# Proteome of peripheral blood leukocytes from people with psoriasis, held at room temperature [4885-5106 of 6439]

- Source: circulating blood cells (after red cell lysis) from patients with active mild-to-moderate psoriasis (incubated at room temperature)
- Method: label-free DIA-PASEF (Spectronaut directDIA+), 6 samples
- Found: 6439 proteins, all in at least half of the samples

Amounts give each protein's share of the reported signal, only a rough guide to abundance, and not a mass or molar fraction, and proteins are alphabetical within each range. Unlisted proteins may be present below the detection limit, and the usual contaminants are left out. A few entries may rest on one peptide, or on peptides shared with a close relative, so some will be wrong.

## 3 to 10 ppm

| Gene name | Protein name |
| --- | --- |
| A2M | Alpha-2-macroglobulin |
| AARSD1 | Alanyl-tRNA editing protein Aarsd1 |
| ABCB6 | ATP-binding cassette sub-family B member 6 |
| ABCC1 | Multidrug resistance-associated protein 1 |
| ABHD4 | (Lyso)-N-acylphosphatidylethanolamine lipase |
| ACTR5 | Actin-related protein 5 |
| ACVR1 | Activin receptor type-1 |
| ADGRE1 | Adhesion G protein-coupled receptor E1 |
| ADGRE2 | Adhesion G protein-coupled receptor E2 |
| ADI1 | Acireductone dioxygenase |
| AGBL1 | Cytosolic carboxypeptidase 4 |
| ALG11 | GDP-Man:Man(3)GlcNAc(2)-PP-Dol alpha-1,2-mannosyltransferase |
| AMT | Aminomethyltransferase, mitochondrial |
| ANKZF1 | tRNA endonuclease ANKZF1 |
| AP1S1 | AP-1 complex subunit sigma-1A |
| APOB | Apolipoprotein B-100 |
| APOBEC3A | DNA dC->dU-editing enzyme APOBEC-3A |
| AQP3 | Aquaporin-3 |
| ARK2N | Protein ARK2N |
| ARL6IP4 | ADP-ribosylation factor-like protein 6-interacting protein 4 |
| ATAD1 | Outer mitochondrial transmembrane helix translocase |
| ATG16L1 | Autophagy-related protein 16-1 |
| BAZ2A | Bromodomain adjacent to zinc finger domain protein 2A |
| BNIP3L/BNIP3 | BCL2/adenovirus E1B 19 kDa protein-interacting protein 3-like |
| BRAF | Serine/threonine-protein kinase B-raf |
| BRPF1 | Peregrin |
| C15orf39 | Uncharacterized protein C15orf39 |
| CASP2 | Caspase-2 |
| CBLL1 | E3 ubiquitin-protein ligase Hakai |
| CBR4 | 3-oxoacyl-[acyl-carrier-protein] reductase |
| CCDC88C | Protein Daple |
| CCNH | Cyclin-H |
| CCSAP | Centriole, cilia and spindle-associated protein |
| CD151 | CD151 antigen |
| CD226 | CD226 antigen |
| CD40 | Tumor necrosis factor receptor superfamily member 5 |
| CEBPA | CCAAT/enhancer-binding protein alpha |
| CFDP1 | Craniofacial development protein 1 |
| CHD9 | Chromodomain-helicase-DNA-binding protein 9 |
| CLK3 | Dual specificity protein kinase CLK3 |
| CNNM3 | Metal transporter CNNM3 |
| COMMD2 | COMM domain-containing protein 2 |
| COQ5 | 2-methoxy-6-polyprenyl-1,4-benzoquinol methylase, mitochondrial |
| COQ8A | Atypical kinase COQ8A, mitochondrial |
| CRADD | Death domain-containing protein CRADD |
| DAG1 | Dystroglycan 1 |
| DDHD2 | Triacylglycerol hydrolase DDHD2 |
| DDX31 | ATP-dependent DNA helicase DDX31 |
| DDX55 | ATP-dependent RNA helicase DDX55 |
| DHCR7 | 7-dehydrocholesterol reductase |
| DHRS7B | Dehydrogenase/reductase SDR family member 7B |
| DHX8 | ATP-dependent RNA helicase DHX8 |
| DNM1 | Dynamin-1 |
| DNMBP | Dynamin-binding protein |
| DTNBP1 | Dysbindin |
| EAPP | E2F-associated phosphoprotein |
| EIF4EBP1 | Eukaryotic translation initiation factor 4E-binding protein 1 |
| EIF4ENIF1 | Eukaryotic translation initiation factor 4E transporter |
| EMP3 | Epithelial membrane protein 3 |
| ERCC5 | DNA excision repair protein ERCC-5 |
| FAR1 | Fatty acyl-CoA reductase 1 |
| FAS | Tumor necrosis factor receptor superfamily member 6 |
| FASTKD2 | FAST kinase domain-containing protein 2, mitochondrial |
| FBXO2 | F-box only protein 2 |
| FDXR | NADPH:adrenodoxin oxidoreductase, mitochondrial |
| FOXO3 | Forkhead box protein O3 |
| GFER | FAD-linked sulfhydryl oxidase ALR |
| GLRX5 | Glutaredoxin-related protein 5, mitochondrial |
| GOLGA4 | Golgin subfamily A member 4 |
| GOPC | Golgi-associated PDZ and coiled-coil motif-containing protein |
| GPN1 | GPN-loop GTPase 1 |
| GRSF1 | G-rich sequence factor 1 |
| GUCY1B1 | Guanylate cyclase soluble subunit beta-1 |
| HAUS4 | HAUS augmin-like complex subunit 4 |
| HEATR1 | HEAT repeat-containing protein 1 |
| HLA-DMA | HLA class II histocompatibility antigen, DM alpha chain |
| HMGXB4 | HMG domain-containing protein 4 |
| ICAM2 | Intercellular adhesion molecule 2 |
| IGLV3-21 | Immunoglobulin lambda variable 3-21 |
| IGSF8 | Immunoglobulin superfamily member 8 |
| IKZF3 | Zinc finger protein Aiolos |
| IL1RN | Interleukin-1 receptor antagonist protein |
| IL2RG | Cytokine receptor common subunit gamma |
| IL6R | Interleukin-6 receptor subunit alpha |
| ILVBL | 2-hydroxyacyl-CoA lyase 2 |
| INTS14 | Integrator complex subunit 14 |
| IRS2 | Insulin receptor substrate 2 |
| JUND | Transcription factor JunD |
| KNTC1 | Kinetochore-associated protein 1 |
| KXD1 | KxDL motif-containing protein 1 |
| LAS1L | Ribosomal biogenesis protein LAS1L |
| MAGED2 | Melanoma-associated antigen D2 |
| MAPKAP1 | Target of rapamycin complex 2 subunit MAPKAP1 |
| MBP | Myelin basic protein |
| MCM3AP | Germinal-center associated nuclear protein |
| MECR | Enoyl-[acyl-carrier-protein] reductase, mitochondrial |
| MED22 | Mediator of RNA polymerase II transcription subunit 22 |
| MED23 | Mediator of RNA polymerase II transcription subunit 23 |
| MED25 | Mediator of RNA polymerase II transcription subunit 25 |
| MFGE8 | Lactadherin |
| MGST3 | Glutathione S-transferase 3, mitochondrial |
| MRGBP | MRG/MORF4L-binding protein |
| MRPL1 | Large ribosomal subunit protein uL1m |
| MRPL24 | Large ribosomal subunit protein uL24m |
| MRPL34 | Large ribosomal subunit protein bL34m |
| MRPL39 | Large ribosomal subunit protein mL39 |
| MRPL48 | Large ribosomal subunit protein mL48 |
| MSH3 | DNA mismatch repair protein Msh3 |
| MSH6 | DNA mismatch repair protein Msh6 |
| MTFMT | Methionyl-tRNA formyltransferase, mitochondrial |
| MTSS1 | Protein MTSS 1 |
| MVB12A | Multivesicular body subunit 12A |
| MYO1C | Unconventional myosin-Ic |
| NAA35 | N-alpha-acetyltransferase 35, NatC auxiliary subunit |
| NAXD | ATP-dependent (S)-NAD(P)H-hydrate dehydratase |
| NCBP2 | Nuclear cap-binding protein subunit 2 |
| NCBP3 | Nuclear cap-binding protein subunit 3 |
| NME7 | Nucleoside diphosphate kinase homolog 7 |
| NMRK1 | Nicotinamide riboside kinase 1 |
| NPC1 | NPC intracellular cholesterol transporter 1 |
| NSMCE1 | Non-structural maintenance of chromosomes element 1 homolog |
| NT5DC3 | 5'-nucleotidase domain-containing protein 3 |
| NUDT2 | Bis(5'-nucleosyl)-tetraphosphatase [asymmetrical] |
| OMA1 | Metalloendopeptidase OMA1, mitochondrial |
| P2RX7 | P2X purinoceptor 7 |
| PCMTD1 | Protein-L-isoaspartate O-methyltransferase domain-containing protein 1 |
| PEX14 | Peroxisomal membrane protein PEX14 |
| PF4V1 | Platelet factor 4 variant |
| PHACTR2 | Phosphatase and actin regulator 2 |
| PHF10 | PHD finger protein 10 |
| PI3 | Elafin |
| PKHD1L1 | Fibrocystin-L |
| POC5 | Centrosomal protein POC5 |
| POLD1 | DNA polymerase delta catalytic subunit |
| POLD3 | DNA polymerase delta subunit 3 |
| POM121C | Nuclear envelope pore membrane protein POM 121C |
| PPP1R3E | Protein phosphatase 1 regulatory subunit 3E |
| PPP1R8 | Nuclear inhibitor of protein phosphatase 1 |
| PRKAR2B | cAMP-dependent protein kinase type II-beta regulatory subunit |
| PTDSS1 | Phosphatidylserine synthase 1 |
| RAB28 | Ras-related protein Rab-28 |
| RABL2B | RAB, member of RAS oncogene family like 2B |
| RANBP10 | Ran-binding protein 10 |
| RBM34 | RNA-binding protein 34 |
| RBM5 | RNA-binding protein 5 |
| RBMX2 | RNA-binding motif protein, X-linked 2 |
| RCHY1 | RING finger and CHY zinc finger domain-containing protein 1 |
| RCOR3 | REST corepressor 3 |
| RFX5 | DNA-binding protein RFX5 |
| RGS2 | Regulator of G-protein signaling 2 |
| RMND1 | Required for meiotic nuclear division protein 1 homolog |
| RPL37A | Large ribosomal subunit protein eL43 |
| RPS10 | Small ribosomal subunit protein eS10 |
| RPTOR | Regulatory-associated protein of mTOR |
| RRM1 | Ribonucleoside-diphosphate reductase large subunit |
| RRP1B | Ribosomal RNA processing protein 1 homolog B |
| SCO1 | Protein SCO1 homolog, mitochondrial |
| SCUBE1 | Signal peptide, CUB domain and EGF like domain containing 1 |
| SDE2 | Splicing regulator SDE2 |
| SEC61G | Protein transport protein Sec61 subunit gamma |
| SERPINA4 | Kallistatin |
| SETD1A | Histone-lysine N-methyltransferase SETD1A |
| SFSWAP | Splicing factor, suppressor of white-apricot homolog |
| SFXN2 | Sideroflexin-2 |
| SIPA1L1 | Signal-induced proliferation-associated 1-like protein 1 |
| SIRT7 | NAD-dependent protein deacetylase sirtuin-7 |
| SLC25A15 | Mitochondrial ornithine transporter 1 |
| SLC27A4 | Long-chain fatty acid transport protein 4 |
| SLC33A1 | Acetyl-coenzyme A transporter 1 |
| SLC38A10 | Solute carrier family 38 member 10 |
| SMAD3 | Mothers against decapentaplegic homolog 3 |
| SNRK | SNF-related serine/threonine-protein kinase |
| SNTB2 | Beta-2-syntrophin |
| SP3 | Transcription factor Sp3 |
| SPG7 | Mitochondrial inner membrane m-AAA protease component paraplegin |
| SPOP | Speckle type BTB/POZ protein |
| SSH1 | Protein phosphatase Slingshot homolog 1 |
| STX18 | Syntaxin-18 |
| STXBP1 | Syntaxin-binding protein 1 |
| SUPT4H1 | Transcription elongation factor SPT4 |
| SUSD1 | Sushi domain-containing protein 1 |
| SYAP1 | Synapse-associated protein 1 |
| SYF2 | Pre-mRNA-splicing factor SYF2 |
| TAB2 | TGF-beta-activated kinase 1 and MAP3K7-binding protein 2 |
| TAF8 | Transcription initiation factor TFIID subunit 8 |
| TAPBPL | Tapasin-related protein |
| TAX1BP3 | Tax1-binding protein 3 |
| TBCE | Tubulin-specific chaperone E |
| TBL2 | Transducin beta-like protein 2 |
| TEP1 | Telomerase protein component 1 |
| TEX2 | Testis-expressed protein 2 |
| THNSL1 | Threonine synthase-like 1 |
| THOC3 | THO complex subunit 3 |
| TIMM10B | Mitochondrial import inner membrane translocase subunit Tim10 B |
| TM7SF3 | Transmembrane 7 superfamily member 3 |
| TNFRSF14 | Tumor necrosis factor receptor superfamily member 14 |
| TOMM34 | Mitochondrial import receptor subunit TOM34 |
| TOMM40L | Mitochondrial import receptor subunit TOM40B |
| TP53BP1 | TP53-binding protein 1 |
| TREX1 | Three-prime repair exonuclease 1 |
| TRIM26 | Tripartite motif-containing protein 26 |
| TRIM38 | E3 ubiquitin-protein ligase TRIM38 |
| TRIP10 | Cdc42-interacting protein 4 |
| TRMT6 | tRNA (adenine(58)-N(1))-methyltransferase non-catalytic subunit TRM6 |
| TUBAL3 | Tubulin alpha chain-like 3 |
| TXLNG | Gamma-taxilin |
| TXNL4B | Thioredoxin-like protein 4B |
| UBE3B | Ubiquitin-protein ligase E3B |
| ULK3 | Serine/threonine-protein kinase ULK3 |
| UMAD1 | UBAP1-MVB12-associated (UMA)-domain containing protein 1 |
| USF2 | Upstream stimulatory factor 2 |
| VIRMA | Protein virilizer homolog |
| VMAC | Vimentin-type intermediate filament-associated coiled-coil protein |
| VPS50 | Syndetin |
| VTI1A | Vesicle transport through interaction with t-SNAREs homolog 1A |
| WDR41 | WD repeat-containing protein 41 |
| WDR45 | WD repeat domain phosphoinositide-interacting protein 4 |
| ZDHHC20 | Palmitoyltransferase ZDHHC20 |
| ZFPL1 | Zinc finger protein-like 1 |
| ZHX2 | Zinc fingers and homeoboxes protein 2 |
| ZNF428 | Zinc finger protein 428 |
| ZNF865 | Zinc finger protein 865 |